**ALE1 (Lysophospholipid acyltransferase), Saccharomyces cerevisiae**

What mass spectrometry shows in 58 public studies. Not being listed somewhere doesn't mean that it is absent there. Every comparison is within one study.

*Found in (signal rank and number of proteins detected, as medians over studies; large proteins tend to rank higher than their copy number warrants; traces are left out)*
  cultured cells | rank 1600 of 3600 (46 studies, middle half 1400 to 2000)

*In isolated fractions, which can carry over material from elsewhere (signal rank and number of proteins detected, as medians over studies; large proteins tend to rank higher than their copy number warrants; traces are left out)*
  cultured cells, ER membranes, Rtn1 immunoisolation | rank 83 of 1600 (1 study)
  cultured cells, carbonate-washed membranes | rank 360 of 2900 (1 study)
  cultured cells, vacuolar membrane | rank 380 of 2600 (1 study)
  cultured cells, ER membranes, Elo3 immunoisolation | rank 380 of 2100 (1 study)
  cultured cells, mitochondria | rank 620 of 2900 (2 studies, 590 to 650)
  cultured cells, insoluble fraction | rank 780 of 3300 (1 study)
  cultured cells, crude membranes | rank 940 of 3500 (1 study)
  cultured cells, 6,000 g pellet | rank 1000 of 4000 (1 study)

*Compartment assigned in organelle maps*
  endoplasmic reticulum | yeast cells

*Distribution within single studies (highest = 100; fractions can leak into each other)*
  fractions of cultured cells: ER membranes, Rtn1 immunoisolation 100, carbonate-washed membranes 15, crude membranes 6, whole 3
  fractions of cultured cells: 6,000 g pellet 100, 3,000 g pellet 81, 1,000 g pellet 69, 12,000 g pellet 51, down to 24,000 g pellet 18

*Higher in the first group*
  10 h vs 0 h in sporulation medium [diploid SK1 budding yeast cells]: 1.5-fold (n=3)

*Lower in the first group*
  nitrogen limitation (C/N 50) vs carbon limitation [Saccharomyces cerevisiae chemostat cultures at dilution rate 0.2 per hour]: 1.3-fold (n=2)
  Zeocin vs untreated, in wild-type cells [chromatin fraction of alpha-factor G1-arrested Saccharomyces cerevisiae cells]: 2-fold (n=3)
  ndt80 deletion vs wild type, both at 10 h in sporulation medium [diploid SK1 budding yeast cells]: 1.8-fold (n=3)
  desiccated and rehydrated soluble fraction vs total lysate [clarified lysate of Saccharomyces cerevisiae BY4742 cells from log-phase culture]: 2.5-fold (n=3)

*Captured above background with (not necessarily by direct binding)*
  Atg11-3GFP pull-down vs GFP alone [anti-GFP pull-downs from phosphate-starved (8 h) Saccharomyces cerevisiae cells]: quantified only in Atg11-GFP (n=4)
  ALFA-tagged Lcb1 pull-down vs untagged control pull-down [anti-ALFA pull-downs from Saccharomyces cerevisiae cells]: 10-fold (n=3)
  ALFA-tagged Lcb1 lacking transmembrane helix 1 pull-down vs untagged control pull-down [anti-ALFA pull-downs from Saccharomyces cerevisiae cells]: 2.4-fold (n=3)
  microcystin-LR beads (exponentially growing cells) vs empty beads [pull-downs from Saccharomyces cerevisiae cell lysates]: 3-fold (n=3)

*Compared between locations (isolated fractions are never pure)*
  pellet vs supernatant fraction, unstressed [high-speed sedimentation fractions of cross-linked lysate of Saccharomyces cerevisiae cells expressing Myc-tagged Tpk3]: 2.3-fold higher (n=3)
  Elo3-isolated ER membranes vs whole cell lysate [Saccharomyces cerevisiae cells expressing Elo3 bait grown in SCD complete medium]: 21-fold higher (n=3)
  Rtn1-isolated ER membranes vs whole cell lysate [Saccharomyces cerevisiae cells expressing Rtn1 bait grown in SCD complete medium]: 19-fold higher (n=3)

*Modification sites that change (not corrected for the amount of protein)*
  S513 phosphorylation (Q08548): starvation vs exponential growth [Saccharomyces cerevisiae BY4741 cells]: 6.7-fold lower (n=2)
  S605 phosphorylation (Q08548): 8 days of starvation vs exponential growth, both untreated [Saccharomyces cerevisiae cells grown in SD medium]: 33-fold lower (n=3)
  S605 phosphorylation (Q08548): starvation vs exponential growth [Saccharomyces cerevisiae BY4741 cells]: 9-fold lower (n=2)
  S610 phosphorylation (Q08548): 8 days of starvation vs exponential growth, both untreated [Saccharomyces cerevisiae cells grown in SD medium]: quantified only in exponential untreated (n=3)
  S610 phosphorylation (Q08548): nitrogen starvation vs exponential growth, wild type [Saccharomyces cerevisiae wild-type cells grown in synthetic dextrose complete medium]: 3.6-fold higher (n=6)
  S610 phosphorylation (Q08548): starvation vs exponential growth [Saccharomyces cerevisiae BY4741 cells]: 4.2-fold lower (n=2)